Yersinia pestis gyrA, DNA gyrase subunit A

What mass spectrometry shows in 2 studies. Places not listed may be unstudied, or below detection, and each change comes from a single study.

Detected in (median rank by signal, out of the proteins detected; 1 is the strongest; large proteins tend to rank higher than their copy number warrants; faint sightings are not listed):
* cultured cells	rank 180 of 1600 (1 study)
* flea proventriculus (Yersinia pestis with Xenopsylla cheopis)	rank 340 of 1300 (1 study)

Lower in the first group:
* hdfR deletion vs wild type, grown at 21 °C, in Yersinia pestis KIM10+ grown in LB broth at 21 °C to mid-exponential phase: 1.6x (n=5)
* hdfR deletion vs wild type, grown at 37 °C, in Yersinia pestis KIM10+ grown in LB broth at 37 °C to mid-exponential phase: 2x (n=5)